Title: NCU06877 CRAL/TRIO domain-containing protein, variant, Neurospora crassa

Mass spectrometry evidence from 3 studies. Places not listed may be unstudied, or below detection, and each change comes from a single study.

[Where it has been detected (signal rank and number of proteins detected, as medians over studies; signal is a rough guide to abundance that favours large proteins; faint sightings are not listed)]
- conidia [no. 570 of 3600 (1 study)]
- mycelium [no. 1100 of 3600 (1 study)]
- cultured cells [no. 1300 of 3200 (2 studies, 1100 to 1500)]